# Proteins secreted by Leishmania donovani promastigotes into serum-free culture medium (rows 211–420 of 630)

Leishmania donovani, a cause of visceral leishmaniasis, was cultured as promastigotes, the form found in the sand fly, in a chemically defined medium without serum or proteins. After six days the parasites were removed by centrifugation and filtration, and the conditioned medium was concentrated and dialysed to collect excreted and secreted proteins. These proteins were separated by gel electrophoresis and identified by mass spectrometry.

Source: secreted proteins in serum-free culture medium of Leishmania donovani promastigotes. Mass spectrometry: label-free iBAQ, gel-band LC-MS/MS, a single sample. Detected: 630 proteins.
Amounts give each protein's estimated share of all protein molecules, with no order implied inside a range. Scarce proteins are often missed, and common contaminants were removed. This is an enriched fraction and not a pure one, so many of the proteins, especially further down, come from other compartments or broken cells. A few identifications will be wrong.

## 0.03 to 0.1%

| Id | Protein |
| --- | --- |
| A0A1E1IRP4 | DNA/RNA-binding protein Alba-like domain-containing protein |
| A2CIM6 | Glucose-6-phosphate 1-dehydrogenase |
| A3EYD4 | LP7 |
| A4H7K5 | Nuclear migration protein nudC |
| A4HEM2 | Putative 60S ribosomal protein L7 |
| A4HFK0 | Putative small GTP-binding protein Rab1 |
| A4HIL9 | Paraflagellar rod component |
| A4HMZ0 | Putative cystathione gamma lyase |
| A4HRG4 | Ribosomal protein S7, putative |
| A4HRK6 | Putative aminopeptidase P1 |
| A4HRT1 | Delta-1-pyrroline-5-carboxylate dehydrogenase, putative |
| A4HTI3 | Mitochondrial associated ribonuclease, putative |
| A4HTS8 | EF-hand domain-containing protein |
| A4HU27 | MSP domain-containing protein |
| A4HUD1 | Uncharacterized protein |
| A4HVQ1 | 40S ribosomal protein S4 |
| A4HVX3 | Proteasome subunit alpha type |
| A4HXF6 | Ysine decarboxylase-like protein |
| A4HXM8 | Diphosphomevalonate decarboxylase |
| A4HXP7 | Activator of Hsp90 ATPase AHSA1-like N-terminal domain-containing protein |
| A4HXT8 | Putative 60S ribosomal protein L10a |
| A4HYC9 | Proteasome regulatory non-ATP-ase subunit, putative |
| A4HYZ4 | Phosphatase-like protein |
| A4I0C2 | Acetyl-coenzyme A synthetase |
| A4I2T4 | Arginyl-tRNA synthetase, putative |
| A4I3X4 | Vacuolar ATP synthase subunit b, putative |
| A4I7P2 | RNA binding protein, putative |
| A4I849 | Uncharacterized protein |
| A4I9I3 | Malate dehydrogenase |
| A4IAT7 | ATP-dependent DEAD-box RNA helicase, putative |
| A4IC14 | Peptidyl-prolyl cis-trans isomerase (Cyclophilin-40), putative |
| A4ICV5 | Proteasome beta 2 subunit, putative |
| A4IE56 | Oxidoreductase, putative |
| A7LBL4 | Guanine deaminase, putative |
| CGC21_17240 | Mitochondrial RNA binding protein, putative |
| CGC21_17635 | GDP-mannose pyrophosphorylase |
| CYP40 | Cyclophilin 40 |
| E9AFW0 | Proteasome subunit alpha type |
| E9AGQ5 | Putative heat shock protein |
| E9ALH7 | Putative 60S ribosomal protein L13 |
| E9AMT5 | Metal-dependent protein hydrolase |
| E9ASP5 | Putative 40S ribosomal protein S9 |
| E9AUV8 | Putative aminoacylase |
| E9AXJ7 | ATP synthase subunit beta |
| E9B2H5 | Profilin |
| E9B7B4 | Beta-eliminating lyase family protein |
| E9B8P8 | Glutamine synthetase, putative |
| E9BC22 | Serine hydroxymethyltransferase |
| E9BF34 | NTF2 domain-containing protein |
| E9BFZ6 | I/6 autoantigen-like protein |
| E9BM56 | RNA-binding protein 42 (RNA-binding motif protein 42) |
| E9BMN2 | Biotin/lipoate protein ligase-like protein |
| E9BPK6 | Isocitrate dehydrogenase |
| E9BRU1 | Beta-fructofuranosidase-like protein |
| E9BV09 | Carboxypeptidase, putative |
| L7UWL1 | Mannose-6-phosphate isomerase |
| LDBPK_110640 | Aminopeptidase, putative |
| LinJ13.1120 | Adenylosuccinate synthetase |
| LINJ_26_2290 | Putative nitrilase |
| LmjF.35.0400 | Small ribosomal subunit protein eS1 |
| LMJF_26_2700 | 6-phosphogluconolactonase |
| LMJF_35_2350 | Putative aminopeptidase P |
| LMXM_02_0550 | Uncharacterized protein |
| LMXM_34_3840 | Proteasome subunit beta type |
| LPG3 | Endoplasmin homolog |
| O97220 | Tetratricopeptide repeat domain protein |
| Q4KXL2 | Dipeptidylcarboxypeptidase |
| Q4Q091 | Spindle assembly abnormal protein 6 N-terminal domain-containing protein |
| Q4Q0M2 | Putative phosphoribosylpyrophosphate synthetase |
| Q4Q116 | Hs1vu complex proteolytic subunit-like |
| Q4Q1W2 | Putative short chain 3-hydroxyacyl-CoA dehydrogenase |
| Q4Q3Z4 | Putative phosphoribosyl transferase |
| Q4Q424 | Peptidyl-prolyl cis-trans isomerase |
| Q4Q4A0 | Putative 40S ribosomal protein S3 |
| Q4Q5J4 | 60S ribosomal protein L18a |
| Q4Q8P9 | Histone H2B |
| Q4QA45 | Putative RNA-binding protein, UPB2 |
| Q4QC87 | T-complex protein 1 subunit delta |
| Q4QFF3 | Putative replication Factor A 28 kDa subunit |
| Q4QFK7 | Putative ubiquitin/ribosomal protein S27a |
| Q6IMM3 | ADP-ribosylation factor 1 |
| Q868B1 | 40S ribosomal protein S5 |
| Q8I8E1 | Protein disulfide-isomerase |
| Q963A7 | Co-chaperonin CPN10 |
| Q9GNZ8 | Proteasome subunit alpha type |
| Q9N9V3 | Putative ribosomal protein L10 |
| Q9NJS2 | Reticulon-like protein |
| Q9U111 | Nascent polypeptide associated complex subunit-like protein, copy 1 |

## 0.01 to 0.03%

| Gene or accession | Name |
| --- | --- |
| A0A1E1INT5 | Actin |
| A0A1E1ISN0 | Putative cystathionine beta-synthase |
| A0A1E1IVG3 | Putative calpain-like cysteine peptidase |
| A0A1E1IVT4 | La RNA binding protein, putative |
| A0A1E1J0K7 | 40S ribosomal protein S17, putative |
| A0A1E1J180 | Aspartyl aminopeptidase,putative,metallo-peptidase, Clan MH, Family M20 |
| A4H515 | Uncharacterized protein |
| A4H5S5 | Elongation factor-1 gamma |
| A4H643 | Glycerol-3-phosphate dehydrogenase |
| A4H746 | 40S ribosomal protein S12 |
| A4H7V6 | INO1 protein |
| A4HCZ3 | T-complex protein 1 subunit gamma |
| A4HFQ7 | ATP-dependent RNA helicase |
| A4HHL6 | Rab GDP dissociation inhibitor |
| A4HI66 | Importin subunit alpha |
| A4HKU6 | Uncharacterized protein |
| A4HP21 | Putative universal minicircle sequence binding protein |
| A4HSP6 | Uncharacterized protein |
| A4HST3 | Putative 60S ribosomal protein L19 |
| A4HSY0 | Acyl-coenzyme a dehydrogenase, putative |
| A4HUG3 | Glycerol-3-phosphate dehydrogenase |
| A4HVN8 | Leucyl-tRNA synthetase, putative |
| A4HW35 | Putative immunodominant antigen |
| A4HWA1 | Uncharacterized protein |
| A4HWS2 | Protein tyrosine phosphatase-like protein |
| A4HX05 | Stealth protein CR3 conserved region 3 domain-containing protein |
| A4HXD8 | Uncharacterized protein |
| A4HXQ3 | Protein kinase, putative |
| A4HXZ5 | Putative prolyl-tRNA synthetase |
| A4HZ53 | La RNA binding protein, putative |
| A4HZM5 | Methionine aminopeptidase 2 |
| A4I3I7 | Cilia- and flagella-associated protein 52 |
| A4I512 | 2-hydroxy-3-oxopropionate reductase, putative |
| A4I594 | Uncharacterized protein |
| A4I5C0 | Adenosine kinase, putative |
| A4I5X6 | Glyceraldehyde-3-phosphate dehydrogenase |
| A4I792 | Aldehyde reductase, putative |
| A4I8W8 | Uncharacterized protein |
| A4I9Z2 | Uncharacterized protein |
| A4IBC7 | Aminopeptidase P, putative |
| A4IDT2 | Uncharacterized protein |
| CGC21_28665 | Aminopeptidase, putative |
| D7P7V3 | Triacylglycerol lipase-like protein |
| E9ACW0 | Putative heat shock protein DNAJ |
| E9AE96 | Nucleosome assembly protein |
| E9AFV0 | Glyceraldehyde-3-phosphate dehydrogenase-like protein |
| E9AHB9 | 6-phosphogluconolactonase |
| E9AIM4 | Contig, possible fusion of chromosomes 20 and 34 |
| E9AJB3 | Thioredoxin |
| E9ALE1 | RRM domain-containing protein |
| E9AVP9 | Prefoldin 5-like protein |
| E9AW05 | Peptidyl-prolyl cis-trans isomerase |
| E9B397 | Pyrroline-5-carboxylate synthetase-like protein |
| E9B6R4 | T-complex protein 1, eta subunit, putative |
| E9B993 | Splicing factor ptsr1-like protein |
| E9B9B9 | Peptide methionine sulfoxide reductase-like |
| E9BCE5 | NAD-specific glutamate dehydrogenase |
| E9BE94 | Phenylalanyl-tRNA synthetase, putative |
| E9BF75 | Methionyl-tRNA synthetase, putative |
| E9BPJ0 | Heat shock protein, putative |
| E9BSE8 | Acyl-CoA dehydrogenase, putative |
| E9BTV8 | Tyrosine aminotransferase |
| E9BTY1 | Membrane-bound acid phosphatase 2, putative |
| E9BUB1 | Glycyl tRNA synthetase, putative |
| E9BUP6 | Kinesin motor domain family protein |
| FH1 | Fumarate hydratase 1, mitochondrial |
| FPPS | Farnesyl pyrophosphate synthase |
| GDH | NAD-specific glutamate dehydrogenase |
| KMP-11C | Kinetoplastid membrane protein 11C |
| LBRM_34_0810 | Putative aspartate aminotransferase |
| LDBPK_292470 | Aspartyl aminopeptidase, putative |
| LDBPK_366770 | Histidine secretory acid phosphatase, putative |
| LINJ.12.0730 | Probable flavin mononucleotide-dependent alkene reductase |
| LINJ_05_0380 | Putative microtubule-associated protein |
| LMJF_23_0430 | Aldose 1-epimerase-like protein |
| LMJF_29_1070 | Putative ribosomal protein L1a |
| LMJF_31_1070 | Biotin/lipoate protein ligase-like protein |
| LMJF_35_0640 | Beta-fructofuranosidase-like protein |
| LMXM_04_0580 | Putative spermidine synthase |
| LMXM_28_0110 | Proteasome subunit beta type |
| LMXM_28_2660 | MsrB domain-containing protein |
| LMXM_34_2160 | Adenine aminohydrolase |
| O43992 | Small ribosomal subunit protein uS5 |
| P84066 | Putative D-tyrosyl-tRNA(Tyr) deacylase 2 |
| Q4JHN0 | Stress-induced protein 1 |
| Q4Q055 | Putative eukaryotic translation initiation factor 3 subunit 8 |
| Q4Q0B0 | Mitogen-activated protein kinase |
| Q4Q244 | Putative nuclear protein family a (Nop10p) |
| Q4Q276 | Uncharacterized protein |
| Q4Q281 | Putative 1,2-Dihydroxy-3-keto-5-methylthiopentene dioxygenase |
| Q4Q2N9 | Cytochrome b5 heme-binding domain-containing protein |
| Q4Q3K2 | Ascorbate peroxidase |
| Q4Q3L7 | Small nuclear ribonucleoprotein SmD2 |
| Q4Q3M1 | Putative 40S ribosomal protein S13 |
| Q4Q413 | Macrophage migration inhibitory factor-like protein |
| Q4Q6Z5 | Glyceraldehyde-3-phosphate dehydrogenase |
| Q4Q7A3 | Succinyl-coa:3-ketoacid-coenzyme a transferase-like protein |
| Q4Q7F4 | p1/s1 nuclease |
| Q4Q8E6 | Glucose-regulated protein 78 |
| Q4Q8H2 | Uncharacterized protein |
| Q4Q956 | Prefoldin subunit 3 |
| Q4QAU4 | Putative aspartate aminotransferase |
| Q4QC07 | Putative centromere/microtubule binding protein cbf5 |
| Q4QC11 | 60S ribosomal protein L32 |
| Q4QCD7 | 19S proteasome regulatory subunit |
| Q4QCF1 | Phosphoglucomutase |
| Q4QCY4 | CTP synthase |
| Q4QDF0 | Glycosomal malate dehydrogenase |
| Q4QEM2 | Paraflagellar rod protein 2C |
| Q4QF32 | Putative ribosomal protein S6 |
| Q4QFG7 | protein-serine/threonine phosphatase |
| Q4QGU2 | PITH domain-containing protein |
| Q4QHC3 | Putative small GTP-binding protein Rab11 |
| Q4QHR7 | Putative eukaryotic translation initiation factor 2 subunit |
| Q4QII4 | Peptidyl-prolyl cis-trans isomerase |
| Q4QIQ9 | Putative ATP-dependent DEAD/H RNA helicase |
| Q4QJ20 | Putative 60S ribosomal protein L23a |
| Q4QJ65 | Proteasome subunit beta type |
| Q4QJF1 | ATPase alpha subunit |
| Q4QJJ3 | Serine/threonine-protein phosphatase |
| Q95WR7 | Cysteine protease |
| RPS8A | Small ribosomal subunit protein eS8 |